## tag-18 – Uncharacterized protein, Caenorhabditis elegans [Q22508]

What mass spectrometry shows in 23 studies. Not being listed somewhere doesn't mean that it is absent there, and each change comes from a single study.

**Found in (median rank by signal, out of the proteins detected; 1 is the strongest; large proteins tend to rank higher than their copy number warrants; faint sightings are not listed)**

* whole body | rank 510 of 5100 (5 studies, 260 to 790)
* whole animal | rank 880 of 4700 (4 studies, 380 to 1300)
* whole organism | rank 980 of 4100 (6 studies, 200 to 1200)
* adult worm | rank 740 of 2100 (1 study)
* young adult | rank 1500 of 5200 (2 studies, 1300 to 1700)
* whole worm | rank 820 of 1400 (1 study)
* L4 larva | rank 940 of 1700 (1 study)
* dauer larva | rank 1300 of 3100 (1 study)

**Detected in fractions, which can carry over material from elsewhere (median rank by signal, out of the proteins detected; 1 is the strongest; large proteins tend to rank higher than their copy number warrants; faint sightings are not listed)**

* whole animal, insoluble fraction | rank 670 of 3900 (1 study)

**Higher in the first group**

* day 6 vs day 0, wild type [insoluble protein aggregates from Caenorhabditis elegans]: 2.8-fold (n=3)

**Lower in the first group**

* L3 larvae (exiting dauer) vs dauer larvae [whole daf-2(e1370) mutant Caenorhabditis elegans larvae]: 12-fold (n=3)
* GCN1 mutant vs wild type, young [polysome fraction of Caenorhabditis elegans]: 1.8-fold (n=3)

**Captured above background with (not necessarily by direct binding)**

* Sip1 pull-down vs pre-immune serum control, at 20 °C [antiserum co-immunoprecipitations from lysate of mixed-stage Caenorhabditis elegans worms]: quantified only in Sip1 20 °C (n=3)